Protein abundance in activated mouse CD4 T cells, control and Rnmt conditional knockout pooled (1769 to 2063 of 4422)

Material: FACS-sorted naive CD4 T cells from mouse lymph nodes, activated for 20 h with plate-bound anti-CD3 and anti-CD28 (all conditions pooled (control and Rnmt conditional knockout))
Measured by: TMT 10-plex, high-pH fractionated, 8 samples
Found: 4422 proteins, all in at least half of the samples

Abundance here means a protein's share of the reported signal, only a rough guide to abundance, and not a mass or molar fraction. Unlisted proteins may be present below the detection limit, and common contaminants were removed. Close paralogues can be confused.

TBC1 domain family member 17 (Tbc1d17); 0.015%
Very-long-chain (3R)-3-hydroxyacyl-CoA dehydratase 3 (Hacd3); 0.015%
Cyclin-H (Ccnh); 0.015%
RNA-binding motif protein, X-linked 2 (Rbmx2); 0.015%
Serine/threonine-protein kinase Chk1 (Chek1); 0.015%
BOS complex subunit NCLN (Ncln); 0.015%
Cytochrome c1, heme protein, mitochondrial (Cyc1); 0.015%
Protein Daple (Ccdc88c); 0.015%
Methylcrotonoyl-CoA carboxylase beta chain, mitochondrial (Mccc2); 0.015%
Protein flightless-1 homolog (Flii); 0.015%
Protein SDA1 homolog (Sdad1); 0.015%
SEC23-interacting protein (Sec23ip); 0.015%
Vacuolar protein sorting-associated protein 11 homolog (Vps11); 0.015%
Nonsense-mediated mRNA decay factor SMG8 (Smg8); 0.015%
AP-3 complex subunit beta-1 (Ap3b1); 0.015%
Centrosomal protein of 135 kDa (Cep135); 0.015%
Nck-associated protein 1-like (Nckap1l); 0.015%
Small ribosomal subunit protein mS34 (Mrps34); 0.015%
E3 ubiquitin-protein ligase RLIM (Rlim); 0.015%
Histone-lysine N-methyltransferase 2A (Kmt2a); 0.015%
DNA mismatch repair protein Mlh1 (Mlh1); 0.015%
Nuclear factor of activated T-cells, cytoplasmic 2 (Nfatc2); 0.015%
Methylosome protein WDR77 (Wdr77); 0.015%
Large ribosomal subunit protein eL34 (Rpl34); 0.015%
ATP-dependent DNA/RNA helicase DHX36 (Dhx36); 0.015%
Small ribosomal subunit protein uS10 (Rps20); 0.015%
Pre-mRNA-splicing factor 38A (Prpf38a); 0.015%
Acylglycerol kinase, mitochondrial (Agk); 0.015%
Ubiquitin carboxyl-terminal hydrolase 16 (Usp16); 0.015%
Glutamate-rich WD repeat-containing protein 1 (Grwd1); 0.015%
Exocyst complex component 3 (Exoc3); 0.015%
Beta-catenin-like protein 1 (Ctnnbl1); 0.015%
Endophilin-B1 (Sh3glb1); 0.015%
Pre-mRNA-processing factor 39 (Prpf39); 0.015%
Glutaminase kidney isoform, mitochondrial (Gls); 0.015%
14-3-3 protein zeta/delta (Ywhaz); 0.015%
Protein phosphatase 1 regulatory subunit 12C (Ppp1r12c); 0.015%
Pyruvate dehydrogenase phosphatase regulatory subunit, mitochondrial (Pdpr); 0.015%
Protein diaphanous homolog 1 (Diaph1); 0.015%
U3 small nucleolar ribonucleoprotein protein IMP3 (Imp3); 0.015%
Semaphorin-7A (Sema7a); 0.015%
Glyoxalase domain-containing protein 4 (Glod4); 0.015%
Protein PRRC2A (Prrc2a); 0.015%
Transmembrane protein 11, mitochondrial (Tmem11); 0.015%
Transforming acidic coiled-coil-containing protein 1 (Tacc1); 0.015%
Guanylate-binding protein 3 (Gbp3); 0.015%
Lipid droplet-regulating VLDL assembly factor AUP1 (Aup1); 0.015%
Protein Aster-B (Gramd1b); 0.015%
FAD-linked sulfhydryl oxidase ALR (Gfer); 0.015%
Mucosa-associated lymphoid tissue lymphoma translocation protein 1 homolog (Malt1); 0.015%
Syntaxin-binding protein 2 (Stxbp2); 0.015%
Volume-regulated anion channel subunit LRRC8C (Lrrc8c); 0.015%
Nuclear protein localization protein 4 homolog (Nploc4); 0.015%
Nucleoporin SEH1 (Seh1l); 0.015%
Large ribosomal subunit protein uL6 (Rpl9); 0.015%
DnaJ homolog subfamily A member 3, mitochondrial (Dnaja3); 0.015%
E3 ubiquitin-protein ligase ARIH2 (Arih2); 0.015%
Neutral cholesterol ester hydrolase 1 (Nceh1); 0.015%
Zinc finger ZZ-type and EF-hand domain-containing protein 1 (Zzef1); 0.015%
55 kDa erythrocyte membrane protein (Mpp1); 0.015%
CUGBP Elav-like family member 1 (Celf1); 0.015%
DNA fragmentation factor subunit beta (Dffb); 0.015%
Metastasis-associated protein MTA1 (Mta1); 0.015%
TP53-binding protein 1 (Tp53bp1); 0.015%
KIF-binding protein (Kifbp); 0.015%
Large ribosomal subunit protein eL33 (Rpl35a); 0.015%
Armadillo repeat-containing protein 8 (Armc8); 0.015%
Ribosomal protein S6 kinase alpha-4 (Rps6ka4); 0.015%
Syntaxin-5 (Stx5); 0.015%
NEDD8-activating enzyme E1 regulatory subunit (Nae1); 0.015%
Disks large homolog 1 (Dlg1); 0.015%
Solute carrier family 12 member 7 (Slc12a7); 0.015%
Ubiquitin-conjugating enzyme E2 K (Ube2k); 0.015%
Bifunctional methylenetetrahydrofolate dehydrogenase/cyclohydrolase, mitochondrial (Mthfd2); 0.015%
Tumor protein D54 (Tpd52l2); 0.015%
Spartin (Spart); 0.015%
DNA-directed RNA polymerase, mitochondrial (Polrmt); 0.015%
Arginine/serine-rich protein PNISR (Pnisr); 0.015%
Ankyrin repeat domain-containing protein 13A (Ankrd13a); 0.015%
Exportin-T (Xpot); 0.014%
Protein PALS2 (Pals2); 0.014%
Myotubularin-related protein 9 (Mtmr9); 0.014%
Peptidylprolyl isomerase domain and WD repeat-containing protein 1 (Ppwd1); 0.014%
FAS-associated factor 1 (Faf1); 0.014%
DNA polymerase epsilon catalytic subunit A (Pole); 0.014%
Transcription initiation factor TFIID subunit 1 (Taf1); 0.014%
Zinc finger protein 512 (Znf512); 0.014%
Neuroguidin (Ngdn); 0.014%
DNA-directed RNA polymerase III subunit RPC3 (Polr3c); 0.014%
Transmembrane and ubiquitin-like domain-containing protein 1 (Tmub1); 0.014%
Aminoacyl tRNA synthase complex-interacting multifunctional protein 2 (Aimp2); 0.014%
Polyglutamine-binding protein 1 (Pqbp1); 0.014%
Glutathione synthetase (Gss); 0.014%
Putative lipid scramblase CLPTM1 (Clptm1); 0.014%
DISP complex protein LRCH3 (Lrch3); 0.014%
Casein kinase I isoform delta (Csnk1d); 0.014%
Golgin subfamily A member 4 (Golga4); 0.014%
Integrin beta-7 (Itgb7); 0.014%
U5 small nuclear ribonucleoprotein TSSC4 (Tssc4); 0.014%
Glycerol-3-phosphate phosphatase (Pgp); 0.014%
Polyphosphoinositide phosphatase (Fig4); 0.014%
Acetoacetyl-CoA synthetase (Aacs); 0.014%
AP-2 complex subunit alpha-2 (Ap2a2); 0.014%
Cyclin-dependent kinase 6 (Cdk6); 0.014%
ATPase MORC2A (Morc2a); 0.014%
RING finger protein unkempt homolog (Unk); 0.014%
Large ribosomal subunit protein uL18m (Mrpl18); 0.014%
Phosphoserine phosphatase (Psph); 0.014%
Serine/threonine-protein kinase 38 (Stk38); 0.014%
Palmitoyltransferase ZDHHC13 (Zdhhc13); 0.014%
Terminal nucleotidyltransferase 4B (Tent4b); 0.014%
Histone lysine demethylase PHF8 (Phf8); 0.014%
Methyl-CpG-binding domain protein 2 (Mbd2); 0.014%
Katanin p60 ATPase-containing subunit A1 (Katna1); 0.014%
Equilibrative nucleoside transporter 1 (Slc29a1); 0.014%
Serine/threonine-protein kinase PAK 2 (Pak2); 0.014%
E3 ubiquitin-protein ligase HERC2 (Herc2); 0.014%
YTH domain-containing family protein 1 (Ythdf1); 0.014%
Aldo-keto reductase family 1 member A1 (Akr1a1); 0.014%
E3 ubiquitin-protein ligase ARIH1 (Arih1); 0.014%
CXXC motif containing zinc binding protein (Czib); 0.014%
Regulator of G-protein signaling 3 (Rgs3); 0.014%
RAC-beta serine/threonine-protein kinase (Akt2); 0.014%
PC4 and SFRS1-interacting protein (Psip1); 0.014%
Ubiquitin-associated protein 2-like (Ubap2l); 0.014%
Protein THEM6 (Them6); 0.014%
Nuclear speckle splicing regulatory protein 1 (Nsrp1); 0.014%
7-methylguanosine phosphate-specific 5'-nucleotidase (Nt5c3b); 0.014%
Outer mitochondrial transmembrane helix translocase (Atad1); 0.014%
Cyclin-dependent kinase 9 (Cdk9); 0.014%
Cytosolic endo-beta-N-acetylglucosaminidase (Engase); 0.014%
Ubiquitin-conjugating enzyme E2 E3 (Ube2e3/Ube2e1/Ube2e2); 0.014%
Lymphocyte antigen 75 (Ly75); 0.014%
Poly(ADP-ribose) glycohydrolase (Parg); 0.014%
Methylmalonate-semialdehyde/malonate-semialdehyde dehydrogenase [acylating], mitochondrial (Aldh6a1); 0.014%
NLR family member X1 (Nlrx1); 0.014%
Serine/threonine-protein kinase VRK3 (Vrk3); 0.014%
Abl interactor 1 (Abi1); 0.014%
E3 ubiquitin-protein ligase TRIM56 (Trim56); 0.014%
Protein KTI12 homolog (Kti12); 0.014%
Opioid growth factor receptor (Ogfr); 0.014%
RasGAP-activating-like protein 1 (Rasal1); 0.014%
Sperm-associated antigen 7 (Spag7); 0.014%
RAS guanyl-releasing protein 2 (Rasgrp2); 0.014%
Sorting nexin-27 (Snx27); 0.014%
Diacylglycerol kinase zeta (Dgkz); 0.014%
COP9 signalosome complex subunit 6 (Cops6); 0.014%
WASH complex subunit 4 (Washc4); 0.014%
Cytosolic iron-sulfur assembly component 3 (Ciao3); 0.014%
Copine-3 (Cpne3); 0.014%
ARF GTPase-activating protein GIT1 (Git1); 0.014%
GTPase IMAP family member 5 (Gimap5/Gimap3); 0.014%
Exocyst complex component 6 (Exoc6); 0.014%
Translin-associated protein X (Tsnax); 0.014%
Transcriptional repressor protein YY1 (Yy1); 0.014%
TAF6-like RNA polymerase II p300/CBP-associated factor-associated factor 65 kDa subunit 6L (Taf6l); 0.014%
Ribose-phosphate pyrophosphokinase 2 (Prps2); 0.014%
Neurochondrin (Ncdn); 0.014%
Small ribosomal subunit protein uS14 (Rps29); 0.014%
Cytohesin-4 (Cyth4); 0.014%
E3 ubiquitin-protein ligase UBR2 (Ubr2); 0.014%
Guanine nucleotide-binding protein-like 3 (Gnl3); 0.014%
Hydroxysteroid dehydrogenase-like protein 2 (Hsdl2); 0.014%
NGFI-A-binding protein 2 (Nab2); 0.014%
Integrator complex subunit 6 (Ints6); 0.014%
Elongin-A (Eloa); 0.014%
Ubiquitin conjugation factor E4 A (Ube4a); 0.014%
ER membrane protein complex subunit 1 (Emc1); 0.014%
Rho guanine nucleotide exchange factor 7 (Arhgef7); 0.014%
Autophagy-related protein 16-1 (Atg16l1); 0.014%
FYN-binding protein 1 (Fyb1); 0.014%
Protein transport protein Sec24A (Sec24a); 0.014%
Forkhead box protein P4 (Foxp4); 0.014%
Galactose-1-phosphate uridylyltransferase (Galt); 0.014%
Transcription factor JunB (Junb); 0.014%
DNA polymerase alpha catalytic subunit (Pola1); 0.014%
Transmembrane 9 superfamily member 4 (Tm9sf4); 0.014%
Large ribosomal subunit protein eL39 (Rpl39); 0.013%
Transducin-like enhancer protein 3 (Tle3); 0.013%
DNA-directed RNA polymerases I and III subunit RPAC1 (Polr1c); 0.013%
Rho-related GTP-binding protein RhoF (Rhof); 0.013%
Complex I intermediate-associated protein 30, mitochondrial (Ndufaf1); 0.013%
Chitobiosyldiphosphodolichol beta-mannosyltransferase (Alg1); 0.013%
Activating signal cointegrator 1 complex subunit 3 (Ascc3); 0.013%
Glycogen synthase kinase-3 alpha (Gsk3a); 0.013%
N(6)-adenosine-methyltransferase catalytic subunit METTL3 (Mettl3); 0.013%
Protein adenylyltransferase SelO, mitochondrial (Selenoo); 0.013%
Complex I assembly factor TIMMDC1, mitochondrial (Timmdc1); 0.013%
Charged multivesicular body protein 1B2 (Chmp1b2); 0.013%
Long-chain-fatty-acid--CoA ligase 4 (Acsl4); 0.013%
Cytochrome P450 2S1 (Cyp2s1); 0.013%
FMR1-interacting protein NUFIP1 (Nufip1); 0.013%
Tubulin gamma-1 chain (Tubg1/Tubg2); 0.013%
Protein BUD31 homolog (Bud31); 0.013%
Large ribosomal subunit protein uL13m (Mrpl13); 0.013%
Coiled-coil domain-containing protein 137 (Ccdc137); 0.013%
Sorting nexin-20 (Snx20); 0.013%
M-phase phosphoprotein 8 (Mphosph8); 0.013%
28S rRNA (cytosine-C(5))-methyltransferase (Nop2); 0.013%
N-alpha-acetyltransferase 10 (Naa10); 0.013%
Anaphase-promoting complex subunit 2 (Anapc2); 0.013%
Zinc fingers and homeoboxes protein 2 (Zhx2); 0.013%
Non-structural maintenance of chromosomes element 1 homolog (Nsmce1); 0.013%
Tyrosine-protein phosphatase non-receptor type 7 (Ptpn7); 0.013%
Antiviral innate immune response effector IFIT1 (Ifit1); 0.013%
PSME3-interacting protein (Psme3ip1); 0.013%
Phosphoinositide 3-kinase regulatory subunit 4 (Pik3r4); 0.013%
DDRGK domain-containing protein 1 (Ddrgk1); 0.013%
Protein tyrosine phosphatase receptor type C-associated protein (Ptprcap); 0.013%
Dihydrolipoyl dehydrogenase, mitochondrial (Dld); 0.013%
Small ribosomal subunit protein mS29 (Dap3); 0.013%
Nucleoplasmin-3 (Npm3); 0.013%
Telomere length regulation protein TEL2 homolog (Telo2); 0.013%
GATOR2 complex protein MIOS (Mios); 0.013%
Vesicle-associated membrane protein 8 (Vamp8); 0.013%
Heterogeneous nuclear ribonucleoprotein L-like (Hnrnpll); 0.013%
Protein tyrosine phosphatase type IVA 2 (Ptp4a2); 0.013%
cAMP-dependent protein kinase catalytic subunit alpha (Prkaca); 0.013%
Dihydroorotate dehydrogenase (quinone), mitochondrial (Dhodh); 0.013%
Autophagy-related protein 101 (Atg101); 0.013%
Recombining binding protein suppressor of hairless (Rbpj); 0.013%
Protein polybromo-1 (Pbrm1); 0.013%
Splicing factor Cactin (Cactin); 0.013%
Multidrug resistance-associated protein 1 (Abcc1); 0.013%
V-type proton ATPase subunit C 1 (Atp6v1c1); 0.013%
Integral membrane protein 2A (Itm2a); 0.013%
FAST kinase domain-containing protein 4 (Tbrg4); 0.013%
Serine/threonine-protein kinase Nek9 (Nek9); 0.013%
Protein FAM169B (Fam169b); 0.013%
Tubulin-specific chaperone C (Tbcc); 0.013%
Mediator of RNA polymerase II transcription subunit 12 (Med12); 0.013%
ATPase WRNIP1 (Wrnip1); 0.013%
WD repeat and HMG-box DNA-binding protein 1 (Wdhd1); 0.013%
Phosphatidylinositol-3,5-bisphosphate 3-phosphatase MTMR3 (Mtmr3); 0.013%
Lysine-specific demethylase 5A (Kdm5a); 0.013%
Sorting nexin-6 (Snx6); 0.013%
GTP-binding nuclear protein Ran (Ran); 0.013%
Sorting nexin-5 (Snx5); 0.013%
Docking protein 2 (Dok2); 0.013%
Interferon-inducible GTPase 1 (Iigp1); 0.013%
Serine/threonine-protein kinase tousled-like 1 (Tlk1); 0.013%
Serine/arginine repetitive matrix protein 1 (Srrm1); 0.013%
V-type immunoglobulin domain-containing suppressor of T-cell activation (Vsir); 0.013%
Methionine aminopeptidase 2 (Metap2); 0.013%
Exocyst complex component 2 (Exoc2); 0.013%
Signal recognition particle receptor subunit beta (Srprb); 0.013%
Focadhesin (Focad); 0.013%
Retinoblastoma-like protein 1 (Rbl1); 0.013%
NF-kappa-B-repressing factor (Nkrf); 0.013%
BUB3-interacting and GLEBS motif-containing protein ZNF207 (Znf207); 0.013%
Interferon-stimulated gene 20 kDa protein (Isg20); 0.013%
CCR4-NOT transcription complex subunit 3 (Cnot3); 0.013%
Lambda-crystallin homolog (Cryl1); 0.013%
Protein phosphatase 1F (Ppm1f); 0.013%
RNA polymerase II-associated factor 1 homolog (Paf1); 0.013%
SLIT-ROBO Rho GTPase-activating protein 2 (Srgap2); 0.013%
ADP-dependent glucokinase (Adpgk); 0.013%
E3 ubiquitin-protein ligase UHRF2 (Uhrf2); 0.013%
Ubiquitin-like protein ISG15 (Isg15); 0.013%
Protein mago nashi homolog (Magoh/Magohb); 0.013%
MOB-like protein phocein (Mob4); 0.013%
Mitogen-activated protein kinase kinase kinase kinase 2 (Map4k2); 0.013%
Heterogeneous nuclear ribonucleoprotein H2 (Hnrnph2); 0.013%
DNA-dependent protein kinase catalytic subunit (Prkdc); 0.013%
Probable helicase with zinc finger domain (Helz); 0.013%
Ubiquitin carboxyl-terminal hydrolase 34 (Usp34); 0.013%
Poly(A)-specific ribonuclease PARN (Parn); 0.013%
SWI/SNF-related matrix-associated actin-dependent regulator of chromatin subfamily A member 2 (Smarca2); 0.013%
DIS3-like exonuclease 2 (Dis3l2); 0.013%
E3 ubiquitin-protein ligase Jade-2 (Jade2); 0.013%
Germinal-center associated nuclear protein (Mcm3ap); 0.013%
14-3-3 protein eta (Ywhah); 0.013%
Malonate--CoA ligase ACSF3, mitochondrial (Acsf3); 0.013%
Exosome complex component RRP41 (Exosc4); 0.013%
Small nuclear ribonucleoprotein F (Snrpf); 0.013%
Membrane-associated progesterone receptor component 2 (Pgrmc2); 0.013%
T-cell surface glycoprotein CD3 epsilon chain (Cd3e); 0.013%
Semaphorin-4D (Sema4d); 0.013%
DNA-directed RNA polymerase I subunit RPA49 (Polr1e); 0.013%
N-acylneuraminate cytidylyltransferase (Cmas); 0.013%
Inositol 1,4,5-trisphosphate receptor-interacting protein (Itprip); 0.013%
tRNA pseudouridine synthase Pus10 (Pus10); 0.013%
Oxysterol-binding protein 1 (Osbp); 0.013%
Ceramide transfer protein (Cert1); 0.013%
Ubiquitin-associated protein 2 (Ubap2); 0.013%
Cytochrome b-245 chaperone 1 (Cybc1); 0.013%
Zinc finger CCCH-type with G patch domain-containing protein (Zgpat); 0.013%
Synaptosomal-associated protein 23 (Snap23); 0.013%
Synaptojanin-2-binding protein (Synj2bp); 0.013%
Vacuolar protein sorting-associated protein 4A (Vps4a); 0.013%
Twinfilin-1 (Twf1); 0.013%
Exocyst complex component 1 (Exoc1); 0.012%
Medium-chain specific acyl-CoA dehydrogenase, mitochondrial (Acadm); 0.012%
Magnesium-dependent phosphatase 1 (Mdp1); 0.012%
Ferritin light chain 1 (Ftl1); 0.012%